Title: Schizosaccharomyces pombe los1 (Exportin-T) [O94258]

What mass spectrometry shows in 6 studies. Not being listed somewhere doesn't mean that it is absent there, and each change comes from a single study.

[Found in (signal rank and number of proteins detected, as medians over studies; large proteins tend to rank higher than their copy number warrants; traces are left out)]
  cultured cells — #1200 of 2400 (3 studies, 1200 to 1500)

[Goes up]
  phosphate starvation for 12 h vs phosphate-replete medium, in culture medium of Schizosaccharomyces pombe cells grown in defined synthetic medium for 12 h: 2.1× (n=3)

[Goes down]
  phosphate-free medium for 4 h vs before starvation, in Schizosaccharomyces pombe whole-cell lysates: 1.5×
  phosphate-free medium for 8 h vs before starvation, in Schizosaccharomyces pombe whole-cell lysates: 2.1×
  phosphate-free medium for 12 h vs before starvation, in Schizosaccharomyces pombe whole-cell lysates: 2.5×
  phosphate-free medium for 24 h vs before starvation, in Schizosaccharomyces pombe whole-cell lysates: 2.9×

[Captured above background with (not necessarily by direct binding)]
  Epe1ΔN150-GFP pull-down vs untagged control, in anti-GFP pull-downs from Schizosaccharomyces pombe cells: quantified only in Epe1ΔN150-GFP (n=3)